TRB3 Telomere repeat-binding factor 3 in Arabidopsis thaliana

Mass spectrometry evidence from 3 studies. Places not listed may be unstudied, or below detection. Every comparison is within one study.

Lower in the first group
nitrogen starvation vs control with nitrogen, in atg8 nine-gene mutant [Arabidopsis thaliana plants]: 1.8-fold (n=4)

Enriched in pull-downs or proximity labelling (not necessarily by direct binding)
TRB3-GFP pull-down vs EDS1-GFP background control [anti-GFP pull-downs from nuclei-enriched extracts of leaves of transgenic Arabidopsis thaliana plants]: quantified only in TRB3-GFP (n=3)
histone H2B-TurboID pull-down vs nuclear TurboID-YFP control [biotin-labelled streptavidin pull-downs from transgenic Arabidopsis thaliana seedlings expressing nuclear TurboID-YFP]: 3.2-fold (n=3)